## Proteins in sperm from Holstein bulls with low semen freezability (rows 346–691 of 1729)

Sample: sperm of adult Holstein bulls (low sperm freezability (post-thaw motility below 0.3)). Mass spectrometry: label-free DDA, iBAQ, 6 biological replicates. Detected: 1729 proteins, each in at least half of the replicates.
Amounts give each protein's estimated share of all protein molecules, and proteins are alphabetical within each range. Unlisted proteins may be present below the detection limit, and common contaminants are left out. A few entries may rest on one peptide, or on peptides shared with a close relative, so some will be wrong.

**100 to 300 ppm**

| gene name | description |
| --- | --- |
| A0A3Q1LPH5 |  |
| A0A3Q1M4H9 | BPTI/Kunitz inhibitor domain-containing protein |
| A0A3Q1M7H2 |  |
| A0A3Q1MUU4 |  |
| ABHD10 | Palmitoyl-protein thioesterase ABHD10, mitochondrial |
| ACAD9 | Complex I assembly factor ACAD9, mitochondrial |
| ADAM2 | Disintegrin and metalloproteinase domain-containing protein 2 |
| AFG3L2 | Mitochondrial inner membrane m-AAA protease component AFG3L2 |
| AK3 | GTP:AMP phosphotransferase AK3, mitochondrial |
| AK7 | Adenylate kinase 7 |
| AK8 | Adenylate kinase 8 |
| ALDH4A1 | Delta-1-pyrroline-5-carboxylate dehydrogenase, mitochondrial |
| ALDH9A1 | 4-trimethylaminobutyraldehyde dehydrogenase |
| APOO | MICOS complex subunit MIC26 |
| ARF1/ARF3 | ADP-ribosylation factor 1 |
| ARL8B | ADP-ribosylation factor-like protein 8B |
| ATP1B3 | Sodium/potassium-transporting ATPase subunit beta-3 |
| ATP6V1A | V-type proton ATPase catalytic subunit A |
| ATP6V1G1 | V-type proton ATPase subunit G 1 |
| ATP8 | ATP synthase complex subunit 8 |
| AUH | AU RNA binding methylglutaconyl-CoA hydratase |
| BANF1 | Barrier-to-autointegration factor |
| BANF2 | Barrier-to-autointegration factor-like protein |
| BDH1 | D-beta-hydroxybutyrate dehydrogenase, mitochondrial |
| C22H3orf84 | Uncharacterized protein MGC137053 |
| CA2 | Carbonic anhydrase 2 |
| CAMK4 | Calcium/calmodulin-dependent protein kinase type IV |
| CAND1 | Cullin-associated NEDD8-dissociated protein 1 |
| CCDC159 | Coiled-coil domain containing 159 |
| CCDC63 | Coiled-coil domain-containing protein 63 |
| CD59 | CD59 glycoprotein |
| CDH1 | Cadherin-1 |
| CFAP161 | Cilia- and flagella-associated protein 161 |
| CFAP45 | Cilia- and flagella-associated protein 45 |
| CFAP77 | Cilia and flagella associated protein 77 |
| CISD1 | CDGSH iron-sulfur domain-containing protein 1 |
| COX7A1 | Cytochrome c oxidase subunit 7A1, mitochondrial |
| CPA5 | Carboxypeptidase A1 |
| CPT1B | Carnitine O-palmitoyltransferase 1, muscle isoform |
| CPT2 | Carnitine O-palmitoyltransferase 2, mitochondrial |
| CRAT | Carnitine O-acetyltransferase |
| CRISP2 | Cysteine-rich secretory protein 2 |
| CSNK1A1 | Casein kinase I isoform alpha |
| CSNK1G2 | non-specific serine/threonine protein kinase |
| CSNK2A2 | Casein kinase II subunit alpha' |
| CSNK2B | Casein kinase II subunit beta |
| CUL3 | Cullin-3 |
| CUTA | Protein CutA |
| CYB5B | Cytochrome b5 type B |
| CYB5D1 | Cytochrome b5 domain-containing protein 1 |
| CYB5R2 | NADH-cytochrome b5 reductase |
| DBI | Acyl-CoA-binding protein |
| DGUOK | Deoxyguanosine kinase isoform a |
| DNAH8 | Dynein axonemal heavy chain 8 |
| DNAI1 | Dynein axonemal intermediate chain 1 |
| DNAI2 | Dynein axonemal intermediate chain 2 |
| DNAL1 | Dynein axonemal light chain 1 |
| DNPEP | Aspartyl aminopeptidase |
| DPP7 | Dipeptidyl peptidase 2 |
| DUSP21 | Dual specificity phosphatase 21 |
| E1BI74 | NAD(P)(+)--arginine ADP-ribosyltransferase |
| EEF1A1/EEF1A2 | Elongation factor 1-alpha 1 |
| EFHB | EF-hand domain-containing family member B |
| ETFA | Electron transfer flavoprotein subunit alpha, mitochondrial |
| ETFB | Electron transfer flavoprotein subunit beta |
| ETFDH | Electron transfer flavoprotein-ubiquinone oxidoreductase, mitochondrial |
| F1MB31 |  |
| F1MIM1 |  |
| FAAH | Fatty-acid amide hydrolase 1 |
| FAHD2A/FAHD2B | Oxaloacetate tautomerase FAHD2A, mitochondrial |
| FAM162A | Protein FAM162A |
| FDPS | Farnesyl pyrophosphate synthase |
| FHL1 | Four and a half LIM domains 1 |
| FSIP2 | Fibrous sheath interacting protein 2 |
| FTH1 | Ferritin heavy chain |
| G3N090 |  |
| G3N284 |  |
| G3N3N1 |  |
| G5E622 | Disintegrin and metalloproteinase domain-containing protein 20-like |
| GALK1 | Galactokinase |
| GARIN1A | Golgi associated RAB2 interactor 1A |
| GCSH | Glycine cleavage system H protein, mitochondrial |
| GGH | Gamma-glutamyl hydrolase |
| GHITM | Growth hormone inducible transmembrane protein |
| GOT1 | Aspartate aminotransferase, cytoplasmic |
| GPX3 | Glutathione peroxidase 3 |
| GSK3A | [tau protein] kinase |
| H1-7 | Testis-specific H1 histone |
| H2BC12 | Histone H2B type 1-K |
| HDHD2 | Haloacid dehalogenase-like hydrolase domain-containing protein 2 |
| HINT1 | Adenosine 5'-monophosphoramidase HINT1 |
| HSPA6 | Heat shock 70 kDa protein 6 |
| HSPA8 | Heat shock cognate 71 kDa protein |
| IARS2 | Isoleucine--tRNA ligase, mitochondrial |
| IDH1 | Isocitrate dehydrogenase [NADP] cytoplasmic |
| IDH3B | Isocitrate dehydrogenase [NAD] subunit beta, mitochondrial |
| IDH3G | Isocitrate dehydrogenase [NAD] subunit gamma, mitochondrial |
| IGL@ | IGL@ protein |
| IMMT | MICOS complex subunit MIC60 |
| IQCF5 | IQ domain-containing protein F5 |
| IRGC | Interferon-inducible GTPase 5 |
| KGD4 | Alpha-ketoglutarate dehydrogenase component 4 |
| KLHL10 | Kelch-like protein 10 |
| LCN12 | Lipocalin 12 |
| LELP1 | Late cornified envelope-like proline-rich protein 1 |
| LOC100125949 | IQ motif containing F5 |
| LOC112443487 | tryptase |
| LOC516108 | Uncharacterized protein |
| LOC529047 | Peptidase S1 domain-containing protein |
| LOC616002 | Sushi domain-containing protein |
| LOC767871 | LOC767871 protein |
| LONP1 | Lon protease homolog, mitochondrial |
| LTF | Lactotransferrin |
| LYPD4 | Ly6/PLAUR domain-containing protein 4 |
| LYPLA1 | Acyl-protein thioesterase 1 |
| MAN2C1 | alpha-mannosidase |
| MDH1 | Malate dehydrogenase, cytoplasmic |
| MLF1 | Myeloid leukemia factor 1 |
| MMEL1 | Membrane metalloendopeptidase like 1 |
| MPC2 | Mitochondrial pyruvate carrier |
| MSMB | Beta-microseminoprotein |
| MYCBP | c-Myc-binding protein |
| MYG1 | MYG1 exonuclease |
| NDUFA11 | NADH dehydrogenase [ubiquinone] 1 alpha subcomplex subunit 11 |
| NDUFA12 | NADH dehydrogenase [ubiquinone] 1 alpha subcomplex subunit 12 |
| NDUFA5 | NADH dehydrogenase [ubiquinone] 1 alpha subcomplex subunit 5 |
| NDUFA6 | NADH dehydrogenase [ubiquinone] 1 alpha subcomplex subunit 6 |
| NDUFA7 | NADH dehydrogenase [ubiquinone] 1 alpha subcomplex subunit 7 |
| NDUFAB1 | Acyl carrier protein, mitochondrial |
| NDUFB5 | NADH dehydrogenase [ubiquinone] 1 beta subcomplex subunit 5, mitochondrial |
| NDUFB7 | NADH dehydrogenase [ubiquinone] 1 beta subcomplex subunit 7 |
| NDUFB8 | NADH dehydrogenase [ubiquinone] 1 beta subcomplex subunit 8, mitochondrial |
| NDUFC2 | NADH dehydrogenase [ubiquinone] 1 subunit C2 |
| NDUFS2 | NADH dehydrogenase [ubiquinone] iron-sulfur protein 2, mitochondrial |
| NDUFS4 | NADH dehydrogenase [ubiquinone] iron-sulfur protein 4, mitochondrial |
| NDUFS5 | NADH dehydrogenase [ubiquinone] iron-sulfur protein 5 |
| NDUFS6 | NADH dehydrogenase [ubiquinone] iron-sulfur protein 6, mitochondrial |
| NDUFS7 | NADH dehydrogenase [ubiquinone] iron-sulfur protein 7, mitochondrial |
| NDUFS8 | NADH dehydrogenase [ubiquinone] iron-sulfur protein 8, mitochondrial |
| NGF | Beta-nerve growth factor |
| NME1-2 | Nucleoside diphosphate kinase A 2 |
| NPPC | C-type natriuretic peptide |
| NUCB1 | Nucleobindin-1 |
| ODAD2 | Outer dynein arm-docking complex subunit 2 |
| ODAD3 | Outer dynein arm-docking complex subunit 3 |
| ODAD4 | Outer dynein arm-docking complex subunit 4 |
| PCMT1 | Protein-L-isoaspartate(D-aspartate) O-methyltransferase |
| PDCD6 | Programmed cell death protein 6 |
| PFKM | ATP-dependent 6-phosphofructokinase, muscle type |
| PGP | Glycerol-3-phosphate phosphatase |
| PITPNA | Phosphatidylinositol transfer protein alpha isoform |
| PLBD1 | Phospholipase B-like 1 |
| PLBD2 | Putative phospholipase B-like 2 |
| PLET1 | Placenta-expressed transcript 1 protein |
| POC1B | POC1 centriolar protein homolog B |
| PPA2 | inorganic diphosphatase |
| PPEF1 | Serine/threonine-protein phosphatase with EF-hands |
| PRKAR1B | cAMP-dependent protein kinase type I-alpha regulatory subunit |
| PRR30 | Proline rich 30 |
| PRSS21 | Serine protease 21 |
| PRSS50 | Probable threonine protease PRSS50 |
| PRSS54 | Inactive serine protease 54 |
| PRSS55 | Serine protease 55 |
| PSMA1 | Proteasome subunit alpha type-1 |
| PSMA2 | Proteasome subunit alpha type-2 |
| PSMA3 | Proteasome subunit alpha type-3 |
| PSMA4 | Proteasome subunit alpha type-4 |
| PSMA6 | Proteasome subunit alpha type-6 |
| PSMB2 | Proteasome subunit beta type-2 |
| PSMB3 | Proteasome subunit beta type-3 |
| PSMB4 | Proteasome subunit beta type-4 |
| PSMB5 | Proteasome subunit beta type-5 |
| PSMB6 | Proteasome subunit beta type-6 |
| PTGDS | Prostaglandin-H2 D-isomerase |
| PTGR2 | Prostaglandin reductase 2 |
| Q2M2T3 | Mitochondrial pyruvate carrier-like protein |
| Q3SZB8 | Histone H3.3C-like |
| RAB11B | Ras-related protein Rab-11B |
| RAB14 | Ras-related protein Rab-14 |
| RALA | small monomeric GTPase |
| RAM1 | Ribonuclease A M1 |
| RANGRF | Ran guanine nucleotide release factor |
| RDH11 | NADP-retinol dehydrogenase |
| RHOA | Transforming protein RhoA |
| RPL35 | Large ribosomal subunit protein uL29 |
| RPS8 | Small ribosomal subunit protein eS8 |
| RSPH14 | Radial spoke head 14 homolog |
| RSPH6A | Radial spoke head 6 homolog A |
| SAMM50 | Sorting and assembly machinery component 50 homolog |
| SAXO4 | Stabilizer of axonemal microtubules 4 |
| SDHC | Succinate dehydrogenase cytochrome b560 subunit, mitochondrial |
| SEPTIN10 | Septin-10 |
| SEPTIN12 | Septin-12 |
| SEPTIN4 | Septin |
| SEPTIN7 | Septin-7 |
| SERPINB6 | Serpin B6 |
| SIRPD | Signal-regulatory protein delta |
| SIRT3 | NAD-dependent protein deacetylase |
| SLC16A1 | Monocarboxylate transporter 1 |
| SLC25A1 | Tricarboxylate transport protein, mitochondrial |
| SLC25A20 | Mitochondrial carnitine/acylcarnitine carrier protein |
| SLC25A3 | Solute carrier family 25 member 3 |
| SNRPD1 | Small nuclear ribonucleoprotein Sm D1 |
| SPA17 | Sperm surface protein Sp17 |
| SPATA3 | Spermatogenesis associated 3 |
| SPEM1 | Spermatid maturation protein 1 |
| SPMIP11 | Sperm microtubule inner protein 11 |
| SPMIP4 | Sperm-associated microtubule inner protein 4 |
| SPMIP7 | Sperm microtubule inner protein 7 |
| SRR | Serine racemase |
| SUCLA2 | Succinate--CoA ligase [ADP-forming] subunit beta, mitochondrial |
| SUN5 | Sad1 and UNC84 domain containing 5 |
| SUOX | Sulfite oxidase, mitochondrial |
| SYNJ2BP | Synaptojanin-2-binding protein |
| TEKTL1 | Tektin-like protein 1 |
| TEX101 | TEX101 protein |
| TEX50 | Testis expressed 50 |
| TFAM | Transcription factor A, mitochondrial |
| TKFC | Triokinase/FMN cyclase |
| TMEM256 | Transmembrane protein 256 |
| TMEM30A | Cell cycle control protein 50A |
| TMEM38B | Trimeric intracellular cation channel type B |
| TOMM40 | Mitochondrial import receptor subunit TOM40 homolog |
| TSPAN8 | Tetraspanin-8 |
| TSSK1B | Testis-specific serine/threonine-protein kinase 1 |
| TSSK4 | Testis-specific serine/threonine-protein kinase 4 |
| TSSK6 | Testis-specific serine/threonine-protein kinase 6 |
| TUBB2B | Tubulin beta-2B chain |
| TXNDC8 | Thioredoxin |
| UBE2D3 | Ubiquitin-conjugating enzyme E2 D3 |
| UCHL1 | Ubiquitin carboxyl-terminal hydrolase isozyme L1 |
| UVRAG | UV radiation resistance associated |
| VAT1 | Synaptic vesicle membrane protein VAT-1 homolog |
| VNN2 | Vanin 2 |
| VRK3 | Serine/threonine-protein kinase VRK3 |

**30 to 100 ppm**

| gene | description |
| --- | --- |
| A0A3Q1LPI2 |  |
| A0A3Q1M3X5 |  |
| A0A3Q1M914 | Beta-defensin 1 |
| ABCA14 | ATP binding cassette subfamily A member 14 |
| ABHD16B | Abhydrolase domain containing 16B |
| ARMC10 | Armadillo repeat containing 10 |
| ATP6V1B2 | V-type proton ATPase subunit B, brain isoform |
| ATP6V1E2 | V-type proton ATPase subunit E 2 |
| B2M | Beta-2-microglobulin |
| BCL2L13 | BCL2 like 13 |
| BCS1L | Mitochondrial chaperone BCS1 |
| BHMT | Betaine--homocysteine S-methyltransferase 1 |
| BRI3BP | BRI3BP protein |
| CARHSP1 | Calcium regulated heat stable protein 1 |
| CCDC183 | Coiled-coil domain containing 183 |
| CCT6B | Chaperonin containing TCP1 subunit 6B |
| CFAP126 | Protein Flattop |
| CFAP276 | Cilia- and flagella-associated protein 276 |
| CFAP53 | Cilia- and flagella-associated protein 53 |
| CFAP57 | Cilia- and flagella-associated protein 57 |
| CFAP58 | Cilia and flagella associated protein 58 |
| CFAP95 | Cilia- and flagella-associated protein 95 |
| CFAP97D1 | CFAP97 domain containing 1 |
| CHCHD3 | MICOS complex subunit MIC19 |
| CIMIP2C | Ciliary microtubule inner protein 2C |
| CIMIP3 | Ciliary microtubule inner protein 3 |
| CLPP | ATP-dependent Clp protease proteolytic subunit, mitochondrial |
| CLXN | Calaxin |
| CRYZ | Zeta-crystallin |
| CTSV/CTSL | Cathepsin L2 |
| DHRS4 | Dehydrogenase/reductase SDR family member 4 |
| DNAH7 | Dynein axonemal heavy chain 7 |
| DNAJA3 | DnaJ heat shock protein family (Hsp40) member A3 |
| ECH1 | Delta(3,5)-Delta(2,4)-dienoyl-CoA isomerase, mitochondrial |
| ESD | S-formylglutathione hydrolase |
| FAM81B | Protein FAM81B |
| FUCA1 | Tissue alpha-L-fucosidase |
| G3MZ01 |  |
| G3N0H2 |  |
| GARIN5B | Golgi associated RAB2 interactor protein-like Rab2B-binding domain-containing protein |
| GDE1 | Glycerophosphodiester phosphodiesterase 1 |
| GDI1 | Rab GDP dissociation inhibitor alpha |
| GDI2 | Rab GDP dissociation inhibitor beta |
| GNPAT | Dihydroxyacetone phosphate acyltransferase |
| GSK3beta | Glycogen synthase kinase-3 beta |
| GSTT3 | glutathione transferase |
| GSTT4 | glutathione transferase |
| HDDC2 | 5'-deoxynucleotidase HDDC2 |
| HEXB | Beta-hexosaminidase |
| HIP1 | Huntingtin-interacting protein 1 |
| HMGB4 | High mobility group protein B4 |
| HSPA5 | Endoplasmic reticulum chaperone BiP |
| HTRA2 | Serine protease HTRA2, mitochondrial |
| IMPA1 | Inositol monophosphatase 1 |
| ISYNA1 | Inositol-3-phosphate synthase 1 |
| LANCL2 | LanC-like protein 2 |
| LGALS3BP | Galectin-3-binding protein |
| LOC509761 | Hyaluronidase |
| ME2 | Malic enzyme |
| MIF | Macrophage migration inhibitory factor |
| MNS1 | Meiosis-specific nuclear structural protein 1 |
| MS4A5 | Membrane-spanning 4-domains, subfamily A, member 5 |
| MSN | Moesin |
| MTX2 | Metaxin-2 |
| NAGA | Alpha-N-acetylgalactosaminidase |
| NDRG3 | Protein NDRG3 |
| NDUFA13 | NADH dehydrogenase [ubiquinone] 1 alpha subcomplex subunit 13 |
| NDUFA2 | NADH dehydrogenase [ubiquinone] 1 alpha subcomplex subunit 2 |
| NDUFB11 | NADH dehydrogenase [ubiquinone] 1 beta subcomplex subunit 11, mitochondrial |
| NDUFB4 | NADH dehydrogenase [ubiquinone] 1 beta subcomplex subunit 4 |
| NDUFB6 | NADH dehydrogenase [ubiquinone] 1 beta subcomplex subunit 6 |
| NUP210L | Nucleoporin 210 like |
| NUTF2 | Nuclear transport factor 2 |
| Ociad1 | OCIA domain-containing protein 1 |
| PDE6D | Retinal rod rhodopsin-sensitive cGMP 3',5'-cyclic phosphodiesterase subunit delta |
| PGAM5 | Serine/threonine-protein phosphatase PGAM5, mitochondrial |
| PHOSPHO1 | Phosphoethanolamine/phosphocholine phosphatase |
| PHPT1 | 14 kDa phosphohistidine phosphatase |
| PITRM1 | Pitrilysin metalloproteinase 1 |
| PLPP1 | Phospholipid phosphatase 1 |
| PPIL6 | Probable inactive peptidyl-prolyl cis-trans isomerase-like 6 |
| PPP6C | Serine/threonine-protein phosphatase |
| PRSS42 | Serine protease 42 |
| PRXL2B | Prostamide/prostaglandin F synthase |
| PSMB7 | Proteasome subunit beta type-7 |
| PSMG1 | Proteasome assembly chaperone 1 |
| PTPA | Serine/threonine-protein phosphatase 2A activator |
| Q32KT5 | Uncharacterized protein C6orf136 homolog |
| RAB1A | small monomeric GTPase |
| RIDA | 2-iminobutanoate/2-iminopropanoate deaminase |
| RPL15 | Large ribosomal subunit protein eL15 |
| SARS2 | Serine--tRNA ligase, mitochondrial |
| SAXO3 | Stabilizer of axonemal microtubules 3 |
| SCGB1D | Secretoglobin family 1D member |
| SCGB2A2 | SCGB2A2 protein |
| SELENOV | Selenoprotein V |
| SLC25A12 | SLC25A12 protein |
| SLC35F5 | Solute carrier family 35 member F5 |
| SPAG8 | Sperm-associated antigen 8 |
| SPATA6 | Spermatosis associated 6 |
| SSMEM1 | Serine rich single-pass membrane protein 1 |
| ST13 | Heat shock 70kD protein binding protein |
| TCN2 | Transcobalamin-2 |
| TMEM11 | Transmembrane protein 11, mitochondrial |
| TPP2 | Tripeptidyl-peptidase 2 |
| TRAPPC6B | Trafficking protein particle complex subunit 6B |
| TSBP | TSBP protein |
| TTC19 | Tetratricopeptide repeat domain 19 |
| TUBB3 | Tubulin beta-3 chain |
| TXNRD2 | Thioredoxin reductase 2, mitochondrial |
| UGP2 | UTP--glucose-1-phosphate uridylyltransferase |